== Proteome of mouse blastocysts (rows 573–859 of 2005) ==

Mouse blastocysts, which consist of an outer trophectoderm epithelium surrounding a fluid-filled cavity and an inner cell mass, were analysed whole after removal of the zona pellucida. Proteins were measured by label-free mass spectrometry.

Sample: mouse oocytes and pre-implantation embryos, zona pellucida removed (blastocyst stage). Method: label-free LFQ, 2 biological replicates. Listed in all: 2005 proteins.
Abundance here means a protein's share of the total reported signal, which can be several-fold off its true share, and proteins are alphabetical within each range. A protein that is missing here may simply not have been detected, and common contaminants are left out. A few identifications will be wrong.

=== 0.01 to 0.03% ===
gene	accession	description
Aars1	Q8BGQ7	Alanine--tRNA ligase, cytoplasmic
Abce1	P61222	ATP-binding cassette sub-family E member 1
Abcf1	Q6P542	ATP-binding cassette sub-family F member 1
Acad9	Q8JZN5	Complex I assembly factor ACAD9, mitochondrial
Acadl	P51174	Long-chain specific acyl-CoA dehydrogenase, mitochondrial
Acadm	P45952	Medium-chain specific acyl-CoA dehydrogenase, mitochondrial
Acp1	Q9D358	Low molecular weight phosphotyrosine protein phosphatase
Acsf2	Q8VCW8	Medium-chain acyl-CoA ligase ACSF2, mitochondrial
Actn1	Q7TPR4	Alpha-actinin-1
Actr2	P61161	Actin-related protein 2
Ada	P03958	Adenosine deaminase
Adh5	P28474	Alcohol dehydrogenase class-3
Adk	P55264	Adenosine kinase
Adprh	P54923	ADP-ribosylhydrolase ARH1
Adrm1	Q9JKV1	Proteasomal ubiquitin receptor ADRM1
Ahsa1	Q8BK64	Activator of 90 kDa heat shock protein ATPase homolog 1
Aifm1	Q9Z0X1	Apoptosis-inducing factor 1, mitochondrial
Aimp1	P31230	Aminoacyl tRNA synthase complex-interacting multifunctional protein 1
Akap12	Q9WTQ5	A-kinase anchor protein 12
Akr7a2	Q8CG76	Aflatoxin B1 aldehyde reductase member 2
Alad	P10518	Delta-aminolevulinic acid dehydratase
Aldh6a1	Q9EQ20	Methylmalonate-semialdehyde/malonate-semialdehyde dehydrogenase [acylating], mitochondrial
Anp32b	Q9EST5	Acidic leucine-rich nuclear phosphoprotein 32 family member B
Ap2m1	P84091	AP-2 complex subunit mu
Ap2s1	P62743	AP-2 complex subunit sigma
Apex1	P28352	DNA repair nuclease/redox regulator APEX1
Api5	O35841	Apoptosis inhibitor 5
Apoo	Q9DCZ4	MICOS complex subunit Mic26
Arcn1	Q5XJY5	Coatomer subunit delta
Arl8b	Q9CQW2	ADP-ribosylation factor-like protein 8B
Arpc1b	Q9WV32	Actin-related protein 2/3 complex subunit 1B
Arpc2	Q9CVB6	Actin-related protein 2/3 complex subunit 2
Astl	Q6HA09	Astacin-like metalloendopeptidase
Atp5f1d	Q9D3D9	ATP synthase F(1) complex subunit delta, mitochondrial
Atp6v0d1	P51863	V-type proton ATPase subunit d 1
Atp6v1e1	P50518	V-type proton ATPase subunit E 1
Atp6v1g1	Q9CR51	V-type proton ATPase subunit G 1
Atp6v1h	Q8BVE3	V-type proton ATPase subunit H
Bzw1	Q9CQC6	eIF5-mimic protein 2
Cab39	Q06138	Calcium-binding protein 39
Capza2	P47754	F-actin-capping protein subunit alpha-2
Capzb	P47757	F-actin-capping protein subunit beta
Cbr1	P48758	Carbonyl reductase [NADPH] 1
Cbx3	P23198	Chromobox protein homolog 3
Cdc42	P60766	Cell division control protein 42 homolog
Cdv3	Q4VAA2	Protein CDV3
Cgn	P59242	Cingulin
Copg1	Q9QZE5	Coatomer subunit gamma-1
Cops3	O88543	COP9 signalosome complex subunit 3
Cops5	O35864	COP9 signalosome complex subunit 5
Cops6	O88545	COP9 signalosome complex subunit 6
Cops7a	Q9CZ04	COP9 signalosome complex subunit 7a
Csnk2a1	Q60737	Casein kinase II subunit alpha
Ctnnd1	P30999	Catenin delta-1
Ctps1	P70698	CTP synthase 1
Ctsc	P97821	Dipeptidyl peptidase 1
Cttn	Q60598	Src substrate cortactin
Cul4b	A2A432	Cullin-4B
Cyb5a	P56395	Cytochrome b5
Cyc1	Q9D0M3	Cytochrome c1, heme protein, mitochondrial
Dab2	P98078	Disabled homolog 2
Daglb	Q91WC9	Diacylglycerol lipase-beta
Dbi	P31786	Acyl-CoA-binding protein
Ddt	O35215	D-dopachrome decarboxylase
Ddx1	Q91VR5	ATP-dependent RNA helicase DDX1
Ddx39b	Q9Z1N5	Spliceosome RNA helicase Ddx39b
Dhx15	O35286	ATP-dependent RNA helicase DHX15
Dkc1	Q9ESX5	H/ACA ribonucleoprotein complex subunit DKC1
Dnaja3	Q99M87	DnaJ homolog subfamily A member 3, mitochondrial
Echdc2	Q3TLP5	Enoyl-CoA hydratase domain-containing protein 2, mitochondrial
Ehd1	Q9WVK4	EH domain-containing protein 1
Eif3f	Q9DCH4	Eukaryotic translation initiation factor 3 subunit F
Eif3g	Q9Z1D1	Eukaryotic translation initiation factor 3 subunit G
Eif3h	Q91WK2	Eukaryotic translation initiation factor 3 subunit H
Eif3i	Q9QZD9	Eukaryotic translation initiation factor 3 subunit I
Eif3k	Q9DBZ5	Eukaryotic translation initiation factor 3 subunit K
Eif3m	Q99JX4	Eukaryotic translation initiation factor 3 subunit M
Eif4a2	P10630	Eukaryotic initiation factor 4A-II
Eif4h	Q9WUK2	Eukaryotic translation initiation factor 4H
Eif5	P59325	Eukaryotic translation initiation factor 5
Eloc	P83940	Elongin-C
Etf1	Q8BWY3	Eukaryotic peptide chain release factor subunit 1
Ethe1	Q9DCM0	Persulfide dioxygenase ETHE1, mitochondrial
Fam162a	Q9D6U8	Protein FAM162A
Farsa	Q8C0C7	Phenylalanine--tRNA ligase alpha subunit
Farsb	Q9WUA2	Phenylalanine--tRNA ligase beta subunit
Fbxw15	L7N1X6	F-box/WD repeat-containing protein 15
Fxr1	Q61584	RNA-binding protein FXR1
G3bp1	P97855	Ras GTPase-activating protein-binding protein 1
Galk1	Q9R0N0	Galactokinase
Ganab	Q8BHN3	Neutral alpha-glucosidase AB
Gda	Q9R111	Guanine deaminase
Get3	O54984	ATPase GET3
Glrx3	Q9CQM9	Glutaredoxin-3
Glrx5	Q80Y14	Glutaredoxin-related protein 5, mitochondrial
Glul	P15105	Glutamine synthetase
Got2	P05202	Aspartate aminotransferase, mitochondrial
Grhpr	Q91Z53	Glyoxylate reductase/hydroxypyruvate reductase
Grpel1	Q99LP6	GrpE protein homolog 1, mitochondrial
Gstp1/Gstp2	P19157	Glutathione S-transferase P 1
Gstt2	Q61133	Glutathione S-transferase theta-2
Gtpbp4	Q99ME9	GTP-binding protein 4
Gulo	P58710	L-gulonolactone oxidase
Hadh	Q61425	Hydroxyacyl-coenzyme A dehydrogenase, mitochondrial
Hars1	Q61035	Histidine--tRNA ligase, cytoplasmic
Hat1	Q8BY71	Histone acetyltransferase type B catalytic subunit
Hk1	P17710	Hexokinase-1
Hnrnpa0	Q9CX86	Heterogeneous nuclear ribonucleoprotein A0
Hsd17b4	P51660	Peroxisomal multifunctional enzyme type 2
Hyou1	Q9JKR6	Hypoxia up-regulated protein 1
Idh1	O88844	Isocitrate dehydrogenase [NADP] cytoplasmic
Idh2	P54071	Isocitrate dehydrogenase [NADP], mitochondrial
Igf2bp1	O88477	Insulin-like growth factor 2 mRNA-binding protein 1
Igf2bp2	Q5SF07	Insulin-like growth factor 2 mRNA-binding protein 2
Ilf2	Q9CXY6	Interleukin enhancer-binding factor 2
Khdrbs1	Q60749	KH domain-containing, RNA-binding, signal transduction-associated protein 1
Kif23	E9Q5G3	Kinesin-like protein KIF23
L1td1	Q587J6	LINE-1 type transposase domain-containing protein 1
Lamp1	P11438	Lysosome-associated membrane glycoprotein 1
Ldha	P06151	L-lactate dehydrogenase A chain
Lman2	Q9DBH5	Vesicular integral-membrane protein VIP36
Lsm3	P62311	U6 snRNA-associated Sm-like protein LSm3
Macf1	Q9QXZ0	Microtubule-actin cross-linking factor 1, isoforms 1/2/3/4
Magoh/Magohb	P61327	Protein mago nashi homolog
Map1lc3b	Q9CQV6	Microtubule-associated protein 1 light chain 3 beta
Mapk1	P63085	Mitogen-activated protein kinase 1
Mars1	Q68FL6	Methionine--tRNA ligase, cytoplasmic
Mcm5	P49718	DNA replication licensing factor MCM5
Me2	Q99KE1	NAD-dependent malic enzyme, mitochondrial
Metap2	O08663	Methionine aminopeptidase 2
Mtco2	P00405	Cytochrome c oxidase subunit 2
Mtpn	P62774	Myotrophin
Myef2	Q8C854	Myelin expression factor 2
Myh11	O08638	Myosin-11
Myl12b/Myl9	Q3THE2	Myosin regulatory light chain 12B
Nadk2	Q8C5H8	NAD kinase 2, mitochondrial
Nap1l1	P28656	Nucleosome assembly protein 1-like 1
Nars1	Q8BP47	Asparagine--tRNA ligase, cytoplasmic
Nat10	Q8K224	RNA cytidine acetyltransferase
Ndufa13	Q9ERS2	NADH dehydrogenase [ubiquinone] 1 alpha subcomplex subunit 13
Ndufa4	Q62425	Cytochrome c oxidase subunit NDUFA4
Ndufs3	Q9DCT2	NADH dehydrogenase [ubiquinone] iron-sulfur protein 3, mitochondrial
Nexn	Q7TPW1	Nexilin
Nme2	Q01768	Nucleoside diphosphate kinase B
Nono	Q99K48	Non-POU domain-containing octamer-binding protein
Nop2	Q922K7	28S rRNA (cytosine-C(5))-methyltransferase
Npl	Q9DCJ9	N-acetylneuraminate lyase
Nsun2	Q1HFZ0	RNA cytosine C(5)-methyltransferase NSUN2
Nudt21	Q9CQF3	Cleavage and polyadenylation specificity factor subunit 5
Oas1d	Q8VI95	Inactive 2'-5'-oligoadenylate synthase 1D
Opa1	P58281	Dynamin-like GTPase OPA1, mitochondrial
Pacsin2	Q9WVE8	Protein kinase C and casein kinase substrate in neurons protein 2
Pafah1b1	P63005	Platelet-activating factor acetylhydrolase IB subunit beta
Pafah1b3	Q61205	Platelet-activating factor acetylhydrolase IB subunit alpha1
Pcbp2	Q61990	Poly(rC)-binding protein 2
Pdcd11	Q6NS46	Protein RRP5 homolog
Pelp1	Q9DBD5	Proline-, glutamic acid- and leucine-rich protein 1
Pfdn5	Q9WU28	Prefoldin subunit 5
Pgam5	Q8BX10	Serine/threonine-protein phosphatase PGAM5, mitochondrial
Plec	Q9QXS1	Plectin
Plin3	Q9DBG5	Perilipin-3
Pmpca	Q9DC61	Mitochondrial-processing peptidase subunit alpha
Polr2h	Q923G2	DNA-directed RNA polymerases I, II, and III subunit RPABC3
Ppa1	Q9D819	Inorganic pyrophosphatase
Ppp2ca	P63330	Serine/threonine-protein phosphatase 2A catalytic subunit alpha isoform
Prpf19	Q99KP6	Pre-mRNA-processing factor 19
Prps1	Q9D7G0	Ribose-phosphate pyrophosphokinase 1
Prune1	Q8BIW1	Exopolyphosphatase PRUNE1
Psma1	Q9R1P4	Proteasome subunit alpha type-1
Psma2	P49722	Proteasome subunit alpha type-2
Psmb3	Q9R1P1	Proteasome subunit beta type-3
Psmc4	P54775	26S proteasome regulatory subunit 6B
Psmc5	P62196	26S proteasome regulatory subunit 8
Psmd12	Q9D8W5	26S proteasome non-ATPase regulatory subunit 12
Psmd4	O35226	26S proteasome non-ATPase regulatory subunit 4
Psmd7	P26516	26S proteasome non-ATPase regulatory subunit 7
Psmd8	Q9CX56	26S proteasome non-ATPase regulatory subunit 8
Psmd9	Q9CR00	26S proteasome non-ATPase regulatory subunit 9
Ptges3	Q9R0Q7	Prostaglandin E synthase 3
Rab1b	Q9D1G1	Ras-related protein Rab-1B
Rab21	P35282	Ras-related protein Rab-21
Rac1/Rac2/Rac3	P63001	Ras-related C3 botulinum toxin substrate 1
Rad23b	P54728	UV excision repair protein RAD23 homolog B
Raly	Q64012	RNA-binding protein Raly
Ranbp2	Q9ERU9	E3 SUMO-protein ligase RanBP2
Rap1b	Q99JI6	Ras-related protein Rap-1b
Rbm14	Q8C2Q3	RNA-binding protein 14
Renbp	P82343	N-acylglucosamine 2-epimerase
Rfc4	Q99J62	Replication factor C subunit 4
Rgn	Q64374	Regucalcin
Rhoa/Rhoc	Q9QUI0	Transforming protein RhoA
Rpa1	Q8VEE4	Replication protein A 70 kDa DNA-binding subunit
Rpl29	P47915	Large ribosomal subunit protein eL29
Rpl35	Q6ZWV7	Large ribosomal subunit protein uL29
Rps15	P62843	Small ribosomal subunit protein uS19
Rps24	P62849	Small ribosomal subunit protein eS24
Rrm2	P11157	Ribonucleoside-diphosphate reductase subunit M2
Rtcb	Q99LF4	RNA-splicing ligase RtcB homolog
Sae1	Q9R1T2	SUMO-activating enzyme subunit 1
Samm50	Q8BGH2	Sorting and assembly machinery component 50 homolog
Sars1	P26638	Serine--tRNA ligase, cytoplasmic
Sart3	Q9JLI8	Spliceosome associated factor 3, U4/U6 recycling protein
Sdhb	Q9CQA3	Succinate dehydrogenase [ubiquinone] iron-sulfur subunit, mitochondrial
Sec22b	O08547	Vesicle-trafficking protein SEC22b
Sec31a	Q3UPL0	Protein transport protein Sec31A
Sec61b	Q9CQS8	Protein transport protein Sec61 subunit beta
Septin2	P42208	Septin-2
Sf3a1	Q8K4Z5	Splicing factor 3A subunit 1
Sf3a3	Q9D554	Splicing factor 3A subunit 3
Slc3a2	P10852	Amino acid transporter heavy chain SLC3A2
Smarcc1	P97496	SWI/SNF complex subunit SMARCC1
Smc1a	Q9CU62	Structural maintenance of chromosomes protein 1A
Snd1	Q78PY7	Staphylococcal nuclease domain-containing protein 1
Snrpa	Q62189	U1 small nuclear ribonucleoprotein A
Snrpa1	P57784	U2 small nuclear ribonucleoprotein A'
Snrpb/Snrpn	P27048	Small nuclear ribonucleoprotein-associated protein B
Snx1	Q9WV80	Sorting nexin-1
Snx12	O70493	Sorting nexin-12
Spr	Q64105	Sepiapterin reductase
Srm	Q64674	Spermidine synthase
Srprb	P47758	Signal recognition particle receptor subunit beta
Srsf2	Q62093	Serine/arginine-rich splicing factor 2
Srsf7	Q8BL97	Serine/arginine-rich splicing factor 7
Strap	Q9Z1Z2	Serine-threonine kinase receptor-associated protein
Sypl1	O09117	Synaptophysin-like protein 1
Tbc1d15	Q9CXF4	TBC1 domain family member 15
Tbca	P48428	Tubulin-specific chaperone A
Tfam	P40630	Transcription factor A, mitochondrial
Tfrc	Q62351	Transferrin receptor protein 1
Timm44	O35857	Mitochondrial import inner membrane translocase subunit TIM44
Tjp2	Q9Z0U1	Tight junction protein 2
Tln1	P26039	Talin-1
Tmed10	Q9D1D4	Transmembrane emp24 domain-containing protein 10
Tmed9	Q99KF1	Transmembrane emp24 domain-containing protein 9
Tmem41b	Q8K1A5	Transmembrane protein 41B
Tmpo	Q61029	Lamina-associated polypeptide 2, isoforms beta/delta/epsilon/gamma
Tnpo1	Q8BFY9	Transportin-1
Tomm70	Q9CZW5	Mitochondrial import receptor subunit TOM70
Top1	Q04750	DNA topoisomerase 1
Tpd52	Q62393	Tumor protein D52
Tpp2	Q64514	Tripeptidyl-peptidase 2
Trap1	Q9CQN1	Heat shock protein 75 kDa, mitochondrial
Tsn	Q62348	Translin
Tubb3	Q9ERD7	Tubulin beta-3 chain
Txnl1	Q8CDN6	Thioredoxin-like protein 1
U2af2	P26369	Splicing factor U2AF 65 kDa subunit
Uba2	Q9Z1F9	SUMO-activating enzyme subunit 2
Uba6	Q8C7R4	Ubiquitin-like modifier-activating enzyme 6
Ube2g1	P62254	Ubiquitin-conjugating enzyme E2 G1
Ube2v1	Q9CZY3	Ubiquitin-conjugating enzyme E2 variant 1
Ubqln1	Q8R317	Ubiquilin-1
Ubxn1	Q922Y1	UBX domain-containing protein 1
Uggt1	Q6P5E4	UDP-glucose:glycoprotein glucosyltransferase 1
Upf1	Q9EPU0	Regulator of nonsense transcripts 1
Upp1	P52624	Uridine phosphorylase 1
Uso1	Q9Z1Z0	General vesicular transport factor p115
Usp14	Q9JMA1	Ubiquitin carboxyl-terminal hydrolase 14
Usp7	Q6A4J8	Ubiquitin carboxyl-terminal hydrolase 7
Vamp7	P70280	Vesicle-associated membrane protein 7
Vars1	Q9Z1Q9	Valine--tRNA ligase
Vcl	Q64727	Vinculin
Wdr18	Q4VBE8	WD repeat-containing protein 18
Wdr5	P61965	WD repeat-containing protein 5
Xpnpep1	Q6P1B1	Xaa-Pro aminopeptidase 1
Ybx1	P62960	Y-box-binding protein 1
Ybx2	Q9Z2C8	Y-box-binding protein 2
Ybx3	Q9JKB3	Y-box-binding protein 3
Zmpste24	Q80W54	CAAX prenyl protease 1 homolog

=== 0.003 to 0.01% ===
gene name	protein id	name
Arhgap1	Q5FWK3	Rho GTPase-activating protein 1
C1qbp	O35658	Complement component 1 Q subcomponent-binding protein, mitochondrial
Capza1	P47753	F-actin-capping protein subunit alpha-1
Cat	P24270	Catalase
Cnot1	Q6ZQ08	CCR4-NOT transcription complex subunit 1
Cul3	Q9JLV5	Cullin-3
Elac2	Q80Y81	Zinc phosphodiesterase ELAC protein 2
Gk	Q64516	Glycerol kinase
Lap3	Q9CPY7	Cytosol aminopeptidase
Larp4	Q8BWW4	La-related protein 4
Ndufs1	Q91VD9	NADH-ubiquinone oxidoreductase 75 kDa subunit, mitochondrial
Nup155	Q99P88	Nuclear pore complex protein Nup155
Ppm1g	Q61074	Protein phosphatase 1G
RTRAF	Q9CQE8	RNA transcription, translation and transport factor protein
Tuba1b	P05213	Tubulin alpha-1B chain
Tubb2b	Q9CWF2	Tubulin beta-2B chain
Ube2i	P63280	SUMO-conjugating enzyme UBC9
Usp48	Q3V0C5	Ubiquitin carboxyl-terminal hydrolase 48
Vps29	Q9QZ88	Vacuolar protein sorting-associated protein 29